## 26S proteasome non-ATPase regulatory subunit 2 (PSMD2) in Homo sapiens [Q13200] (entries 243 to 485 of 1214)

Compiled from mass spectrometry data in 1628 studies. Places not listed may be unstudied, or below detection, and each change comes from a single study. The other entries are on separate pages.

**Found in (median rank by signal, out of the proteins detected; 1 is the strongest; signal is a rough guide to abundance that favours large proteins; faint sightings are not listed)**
- retinal pigment epithelium; rank 360 of 7100 (1 study)
- pleura; rank 320 of 5500 (1 study)
- HCC38 cells; rank 130 of 960 (1 study)
- MelJuSo cells; rank 300 of 5000 (2 studies, 290 to 320)
- intestinal epithelial cell monolayers; rank 320 of 5500 (1 study)
- SK-N-BE(2) cells (Homo sapiens with Human alphaherpesvirus 3); rank 320 of 5600 (1 study)
- SK-OV-3 cells; rank 280 of 4400 (4 studies, 150 to 650)
- hepatic stellate cells; rank 350 of 6400 (1 study)
- enteroids; rank 340 of 6300 (1 study)
- MKL-1 cells (Homo sapiens with Merkel cell polyomavirus); rank 270 of 3900 (1 study)
- A549 cells (Homo sapiens with Influenza A virus); rank 370 of 7100 (4 studies, 230 to 630)
- SGBS preadipocytes; rank 220 of 2600 (1 study)
- THP-1 cells (Homo sapiens with Semliki Forest virus); rank 310 of 4900 (1 study)
- WI-38 cells; rank 220 of 2500 (1 study)
- RS4;11 cells; rank 340 of 5800 (1 study)
- H441 cells; rank 380 of 7600 (3 studies, 350 to 500)
- myospheres; rank 220 of 2500 (1 study)
- HUVEC-CS cells; rank 340 of 5900 (1 study)
- LM3 cells; rank 320 of 5300 (1 study)
- SW480 cells; rank 360 of 6500 (9 studies, middle half 250 to 410)
- Panc-1 cells; rank 320 of 5300 (9 studies, middle half 270 to 500)
- stem cell-derived cardiomyocyte aggregates; rank 280 of 4000 (1 study)
- RC-K8 cells; rank 400 of 7800 (1 study)
- SUIT-2.028 cells; rank 190 of 1700 (1 study)
- mammary epithelial and breast cancer cell lines; rank 300 of 4300 (1 study)
- podocytes; rank 230 of 2700 (2 studies, 230 to 240)
- NB4 cells; rank 320 of 4900 (2 studies, 250 to 380)
- WaGa cells (Homo sapiens with Merkel cell polyomavirus); rank 290 of 4200 (1 study)
- memory T cells; rank 340 of 5500 (1 study)
- prostate cancer cells; rank 380 of 7100 (3 studies, 360 to 550)
- HCC827 cells; rank 310 of 4500 (2 studies, 120 to 500)
- Calu-3 cells; rank 400 of 7400 (2 studies, 320 to 480)
- naive T cells; rank 340 of 5400 (1 study)
- 451Lu cells; rank 290 of 4000 (1 study)
- HUVEC; rank 360 of 6000 (7 studies, 160 to 590)
- A431 cells; rank 370 of 6200 (4 studies, 130 to 630)
- Huh1 cells; rank 360 of 5900 (2 studies, 140 to 570)
- iPSC-derived endothelial cells; rank 380 of 6700 (1 study)
- PL45 cells; rank 230 of 2500 (1 study)
- acute myeloid leukemia cells; rank 310 of 4300 (1 study)
- NT2 cells; rank 370 of 6100 (2 studies, 280 to 450)
- KARPAS-45 cells; rank 270 of 3400 (1 study)
- differentiated neural progenitor cells; rank 370 of 5900 (1 study)
- HBLAK cells; rank 230 of 2400 (1 study)
- synovial membrane; rank 400 of 7000 (1 study)
- HK-2 cells (Homo sapiens with Severe acute respiratory syndrome coronavirus 2); rank 320 of 4300 (1 study)
- RPMI-8226 cells; rank 340 of 4900 (3 studies, 310 to 520)
- MOLT-4 cells; rank 360 of 5600 (2 studies, 350 to 370)
- cancer-associated fibroblasts; rank 400 of 6700 (2 studies, 230 to 560)
- H4 neuroglioma cells; rank 280 of 3500 (1 study)
- KMS-34 cells; rank 330 of 4700 (1 study)
- A375 cells; rank 360 of 5600 (16 studies, middle half 280 to 560)
- Caki-1 cells; rank 230 of 2200 (3 studies, 130 to 510)
- H4 cells; rank 350 of 5100 (1 study)
- breast cell lines; rank 240 of 2300 (1 study)
- OVCAR-3 cells; rank 420 of 7300 (3 studies, 410 to 440)
- induced pluripotent stem cells; rank 410 of 7000 (20 studies, middle half 250 to 520)
- LNCaP cells; rank 340 of 5000 (8 studies, middle half 280 to 440)
- H1299 cells; rank 420 of 7300 (3 studies, 370 to 940)
- ovarian tumor; rank 420 of 7300 (3 studies, 390 to 1000)
- NB1 cells; rank 450 of 8300 (2 studies, 270 to 630)
- NCM460 cells; rank 180 of 1300 (1 study)
- foreskin fibroblasts; rank 270 of 3000 (3 studies, 240 to 590)
- N/TERT-1 keratinocytes; rank 410 of 6900 (1 study)
- myoblasts (Homo sapiens with Zika virus); rank 290 of 3300 (1 study)
- PSN1 cells; rank 470 of 8900 (1 study)
- NCI-H1650 cells; rank 290 of 3300 (1 study)
- PEER cells; rank 290 of 3400 (1 study)
- testis; rank 310 of 3900 (2 studies, 150 to 480)
- glioblastoma stem cells; rank 270 of 2900 (2 studies, 130 to 420)
- THP-1 cells (Homo sapiens with Mycobacterium marinum); rank 280 of 3100 (1 study)
- K562 cells; rank 390 of 5900 (24 studies, middle half 220 to 640)
- iPSC-derived astrocytes (Homo sapiens with JC polyomavirus); rank 440 of 7600 (1 study)
- medulloblastoma; rank 440 of 7700 (2 studies, 340 to 540)
- Kasumi-1 cells; rank 340 of 4500 (3 studies, 270 to 2100)
- HPAF-II cells; rank 260 of 2700 (3 studies, 200 to 400)
- SK-N-SH cells (Homo sapiens with Japanese encephalitis virus); rank 290 of 3200 (1 study)
- SK-N-SH cells (Homo sapiens with West Nile virus); rank 290 of 3200 (1 study)
- HAP1 cells; rank 420 of 7000 (12 studies, middle half 240 to 590)
- LS1034 cells; rank 450 of 7900 (1 study)
- cholangiocytes; rank 440 of 7500 (1 study)
- HFF cells infected with parasites (Toxoplasma gondii with Homo sapiens); rank 330 of 4000 (1 study)
- dermal microvascular endothelial cells; rank 420 of 6700 (2 studies, 220 to 630)
- KGN cells; rank 330 of 4100 (3 studies, 300 to 740)
- myoblasts; rank 270 of 2700 (2 studies, 250 to 290)
- reticulocytes; rank 180 of 1200 (1 study)
- hTERT-BJ-5ta fibroblasts; rank 250 of 2300 (1 study)
- CHME3 cells; rank 320 of 3800 (1 study)
- pancreatic neuroendocrine neoplasm; rank 430 of 7000 (1 study)
- QH cells; rank 310 of 3500 (1 study)
- MCF7 cells; rank 330 of 4100 (38 studies, middle half 230 to 550)
- iPSC-derived cortical neurons; rank 390 of 5500 (2 studies, 130 to 640)
- SH-SY5Y cells; rank 440 of 7100 (16 studies, middle half 260 to 640)
- VCaP cells; rank 420 of 6300 (2 studies, 260 to 570)
- brainstem organoids; rank 290 of 3000 (1 study)
- Jurkat cells; rank 400 of 5600 (19 studies, middle half 280 to 630)
- Mast97 cells; rank 500 of 8700 (1 study)
- LNCaP AI cells; rank 440 of 6700 (1 study)
- MNT-1 cells; rank 400 of 5800 (2 studies, 130 to 680)
- valve interstitial cells; rank 460 of 7600 (1 study)
- bone marrow plasma cells; rank 380 of 4900 (2 studies, 240 to 520)
- ABC-1 cells; rank 310 of 3300 (1 study)
- T24 cells; rank 350 of 4400 (4 studies, 100 to 1000)
- cortical plate; rank 270 of 2600 (1 study)
- synovial fibroblasts; rank 340 of 4100 (2 studies, 280 to 410)
- iPSC-derived neurons; rank 440 of 6800 (6 studies, 240 to 990)
- hepatic progenitor cells; rank 310 of 3400 (1 study)
- HPAC cells; rank 260 of 2400 (3 studies, 180 to 320)
- trophectoderm-like cells; rank 500 of 8600 (1 study)
- CCRF-CEM cells; rank 330 of 3600 (1 study)
- A375R cells; rank 410 of 5600 (1 study)
- SK-N-SH cells; rank 320 of 3300 (1 study)
- LPS141 cells; rank 450 of 6600 (1 study)
- Huh7 cells; rank 450 of 6500 (14 studies, middle half 240 to 600)
- RD cells; rank 480 of 7700 (2 studies, 480 to 490)
- dermal fibroblasts; rank 400 of 5300 (10 studies, middle half 340 to 550)
- HEK293T cells; rank 390 of 5100 (48 studies, middle half 280 to 580)
- ARPE-19 cells; rank 450 of 6600 (2 studies, 230 to 670)
- pancreatic stellate cells; rank 290 of 2800 (2 studies, 78 to 500)
- AC16 cells; rank 450 of 6500 (2 studies, 400 to 490)
- iPSC-derived cardiomyocyte differentiation culture; rank 370 of 4400 (1 study)
- hippocampal graft (Homo sapiens with Mus musculus); rank 490 of 7600 (1 study)
- monocytes (Homo sapiens with Zika virus); rank 300 of 2800 (1 study)
- MAST109 cells; rank 520 of 8700 (1 study)
- LOUCY cells; rank 340 of 3600 (1 study)
- peripheral blood mononuclear cells; rank 440 of 5900 (5 studies, 350 to 980)
- H226 cells; rank 320 of 3100 (1 study)
- keratinocytes; rank 360 of 4100 (6 studies, 130 to 580)
- cerebral thrombus; rank 130 of 530 (1 study)
- OMM2.5 cells; rank 330 of 3400 (1 study)
- Huh7 cells (Homo sapiens with Severe acute respiratory syndrome coronavirus 2); rank 440 of 5900 (2 studies, 190 to 680)
- HSB-2 cells; rank 330 of 3300 (1 study)
- OVCAR-8 cells; rank 440 of 6000 (3 studies, 250 to 710)
- JHOC-5 cells; rank 480 of 6900 (2 studies, 410 to 540)
- brain endothelial cells; rank 530 of 8500 (1 study)
- cardiac fibroblasts; rank 330 of 3200 (2 studies, 270 to 380)
- HFF-1 cells; rank 400 of 4700 (4 studies, 250 to 710)
- MRC-5 cells; rank 340 of 3500 (3 studies, 190 to 480)
- prostate tumor xenograft; rank 220 of 1500 (1 study)
- Ramos cells; rank 390 of 4500 (5 studies, 210 to 430)
- A549-ACE2 cells (Homo sapiens with Severe acute respiratory syndrome-related coronavirus); rank 440 of 5700 (1 study)
- prostate cancer organoids; rank 490 of 7100 (1 study)
- BT-20 cells; rank 450 of 6000 (2 studies, 240 to 670)
- OCI-AML2 cells; rank 420 of 5200 (2 studies, 240 to 610)
- intervertebral disc; rank 220 of 1400 (1 study)
- THP-1 cells; rank 390 of 4400 (20 studies, middle half 300 to 620)
- NCI-H2030 cells; rank 440 of 5600 (2 studies, 310 to 580)
- mesangial cells; rank 490 of 6800 (1 study)
- EGI-1 cells; rank 450 of 5800 (1 study)
- lung tumor; rank 410 of 4700 (5 studies, 110 to 610)
- SK-N-BE(2) cells; rank 480 of 6600 (2 studies, 350 to 620)
- melanoma; rank 510 of 7300 (3 studies, 350 to 960)
- Hs 766T cells; rank 290 of 2400 (2 studies, 250 to 340)
- Ishikawa cells; rank 440 of 5400 (2 studies, 290 to 590)
- LN-18 cells; rank 280 of 2300 (1 study)
- granulosa cells; rank 380 of 4000 (4 studies, 190 to 1000)
- MOLT-16 cells; rank 350 of 3400 (1 study)
- colorectal cancer organoids; rank 410 of 4600 (4 studies, 90 to 630)
- kidney endothelial cells; rank 550 of 8500 (1 study)
- HaCaT cells; rank 340 of 3200 (8 studies, middle half 290 to 660)
- induced neurons; rank 460 of 5900 (5 studies, 250 to 570)
- cerebral organoids; rank 450 of 5400 (9 studies, middle half 250 to 610)
- pancreatic cancer cells; rank 480 of 6300 (3 studies, 200 to 730)
- CFPAC-1 cells; rank 280 of 2200 (2 studies, 260 to 310)
- OSU-CLL cells; rank 180 of 840 (1 study)
- NIH:OVCAR-3 cells; rank 430 of 4900 (1 study)
- CD34+ hematopoietic stem/progenitor cells; rank 510 of 7000 (1 study)
- iPSC-derived podocytes; rank 360 of 3400 (1 study)
- LUHMES cells; rank 420 of 4700 (2 studies, 190 to 650)
- P12-ICHIKAWA cells; rank 360 of 3300 (1 study)
- CaOV3 cells; rank 440 of 5000 (1 study)
- OPM-2 cells; rank 560 of 8100 (1 study)
- medulloblastoma tumor; rank 560 of 8300 (1 study)
- intervertebral disc (Homo sapiens with Mycobacterium tuberculosis); rank 230 of 1400 (1 study)
- CD4+CCR6+ T cells; rank 440 of 5000 (1 study)
- astrocytes; rank 390 of 4000 (3 studies, 180 to 500)
- B-ALL cells; rank 270 of 1800 (1 study)
- KCNR cells; rank 590 of 8700 (1 study)
- lung endothelial cells; rank 580 of 8500 (1 study)
- A549 cells (Homo sapiens with Severe acute respiratory syndrome coronavirus 2); rank 400 of 4100 (4 studies, 180 to 900)
- metastatic pancreatic ductal adenocarcinoma tumor; rank 530 of 7000 (1 study)
- QBI-293 cells; rank 530 of 7000 (1 study)
- umbilical vein endothelial cells; rank 410 of 4100 (6 studies, 220 to 1100)
- SF188 cells; rank 330 of 2800 (1 study)
- AsPC-1 cells; rank 400 of 4000 (3 studies, 270 to 440)
- SK-HEP-1 cells; rank 380 of 3600 (1 study)
- skin fibroblasts; rank 400 of 3900 (10 studies, middle half 260 to 590)
- ALL-SIL cells; rank 370 of 3300 (1 study)
- trophoblast stem cells; rank 460 of 5200 (2 studies, 140 to 780)
- ChiPS4 cells; rank 400 of 3900 (1 study)
- 22Rv1 cells; rank 460 of 5100 (9 studies, middle half 240 to 560)
- BT-474 cells; rank 490 of 5800 (4 studies, 230 to 860)
- differentiated SH-SY5Y cells; rank 230 of 1300 (1 study)
- bone marrow stromal stem cells; rank 390 of 3700 (1 study)
- NCI-H660 cells; rank 630 of 9500 (1 study)
- MDA-MB-435 cells; rank 290 of 2000 (1 study)
- LP-1 cells; rank 580 of 8100 (1 study)
- blood outgrowth endothelial cells; rank 590 of 8300 (1 study)
- brain organoids (Homo sapiens with Oropouche virus); rank 470 of 5200 (1 study)
- neural stem cells; rank 600 of 8400 (2 studies, 450 to 740)
- HBEC3-KT cells; rank 440 of 4600 (1 study)
- pancreatic β-like cell spheroids; rank 320 of 2400 (1 study)
- fibroblasts; rank 500 of 5700 (6 studies, 260 to 770)
- skeletal muscle myotubes; rank 380 of 3400 (2 studies, 120 to 650)
- HK-2 cells; rank 450 of 4600 (2 studies, 270 to 620)
- pancreatic cancer cell lines; rank 390 of 3500 (1 study)
- aortic endothelial cells; rank 520 of 6100 (2 studies, 440 to 600)
- tumor; rank 520 of 6200 (1 study)
- Capan-2 cells; rank 320 of 2400 (3 studies, 220 to 440)
- HepG2 cells; rank 510 of 5800 (21 studies, middle half 350 to 730)
- T-REx-293 cells; rank 560 of 7100 (2 studies, 430 to 680)
- C-33 A cells; rank 250 of 1400 (1 study)
- lung microvascular endothelial cells; rank 450 of 4600 (1 study)
- sperm; rank 340 of 2600 (9 studies, middle half 280 to 540)
- 2-cell embryo; rank 520 of 6100 (1 study)
- DLD-1 cells; rank 420 of 3800 (9 studies, middle half 270 to 470)
- cardiac endothelial cells; rank 620 of 8400 (1 study)
- peripheral blood leukocytes; rank 430 of 4100 (1 study)
- liver endothelial cells; rank 620 of 8400 (1 study)
- bone marrow stromal cells; rank 360 of 2800 (2 studies, 280 to 440)
- neurons; rank 520 of 5800 (1 study)
- ME-1 cells; rank 520 of 5800 (1 study)
- MM.1S cells; rank 520 of 5600 (8 studies, middle half 300 to 730)
- HFF-1 cells (Homo sapiens with Monkeypox virus); rank 380 of 3000 (1 study)
- HMy2.C1R cells; rank 600 of 7700 (1 study)
- PeTa cells; rank 420 of 3700 (1 study)
- low-grade serous ovarian carcinoma cell lines; rank 510 of 5500 (1 study)
- 3D bone model; rank 400 of 3300 (1 study)
- thymus; rank 380 of 3100 (1 study)
- gingival fibroblasts (Homo sapiens with Human alphaherpesvirus 1); rank 500 of 5200 (1 study)
- colon cancer cells; rank 540 of 6100 (1 study)
- T cells; rank 420 of 3700 (7 studies, 260 to 600)
- H292 cells; rank 280 of 1700 (1 study)
- H1944 cells; rank 360 of 2700 (1 study)
- endothelial cells; rank 360 of 2700 (2 studies, 120 to 600)
- EBC-1 cells; rank 500 of 5000 (2 studies, 420 to 580)
- HEK293 cells; rank 520 of 5400 (53 studies, middle half 350 to 710)
- vertebra bone marrow; rank 520 of 5400 (1 study)
- THP-1 macrophages; rank 450 of 4000 (10 studies, middle half 350 to 650)
- Flp-In T-REx 293 cells; rank 650 of 8300 (1 study)
- neural progenitor cells; rank 540 of 5700 (5 studies, 400 to 640)
- telencephalic organoids; rank 540 of 5900 (1 study)
- hepatocyte-like cells; rank 410 of 3300 (1 study)